slmA (Nucleoid occlusion factor SlmA) in Escherichia coli

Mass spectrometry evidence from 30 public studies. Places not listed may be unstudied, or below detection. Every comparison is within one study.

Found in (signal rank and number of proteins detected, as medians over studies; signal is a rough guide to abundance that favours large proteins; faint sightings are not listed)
- cultured cells (Escherichia coli with Escherichia virus T7) [#1300 of 2700 (1 study)]
- cultured cells [#1200 of 2000 (21 studies, middle half 990 to 1500)]
- cultured cells (Escherichia coli with Escherichia phage hildybeyeler) [#1500 of 2400 (1 study)]
- biofilm [#1700 of 2500 (1 study)]

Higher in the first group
- Escherichia coli ATCC 25922 grown to early stationary phase in Mueller-Hinton broth | nitroxoline-resistant mutant M10 vs wild type | 1.5x (n=4)
- engineered formatotrophic Escherichia coli K4 strains | evolved K4Me1 vs K4e parental strain | 3.2x (n=3)
- engineered formatotrophic Escherichia coli K4 strains | evolved K4Me2 vs K4e parental strain | 4.5x (n=3)
- soluble fraction of E. coli delta metC cells grown in minimal medium to stationary phase | Resc4 expression vs natural metC expression | 2.2x (n=3)

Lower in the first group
- Escherichia coli K-12 cells | valine added vs no addition, editing-deficient IleRS | 1.6x (n=4)
- Escherichia coli K-12 DH5α cells grown in M9LB medium | early stationary phase vs exponential phase | 1.6x (n=3)
- Escherichia coli K-12 MG1655 cultures | 5x rnpA49 amplification vs rnpA49 parent, both at 40 C | 1.7x (n=2)
- engineered E. coli strain MX203 cultures | 0.5 mM IPTG vs no IPTG, phaB plasmid | quantified only in phaB uninduced (n=3)

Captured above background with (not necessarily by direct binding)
- soluble lysate of Escherichia coli on Ni-NTA columns | Resc4 pull-down vs column without bait | quantified only in Resc4 bait (n=2)